Bos taurus PPP6R3 (Protein phosphatase 6 regulatory subunit 3)

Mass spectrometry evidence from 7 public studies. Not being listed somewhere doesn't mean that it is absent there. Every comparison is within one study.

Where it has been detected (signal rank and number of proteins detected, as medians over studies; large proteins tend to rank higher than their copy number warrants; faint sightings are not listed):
- kidney — rank 1200 of 5200 (1 study)
- arcuate nucleus — rank 1500 of 4300 (1 study)
- granulosa cells — rank 1600 of 4100 (1 study)
- MDBK cells — rank 1500 of 3100 (1 study)
- MDBK cells (Bos taurus with Caprine alphaherpesvirus 1) — rank 1500 of 3100 (1 study)
- submandibular gland — rank 1600 of 3100 (1 study)
- rumen epithelium — rank 2100 of 3000 (1 study)
- myoblasts — rank 3000 of 4800 (1 study)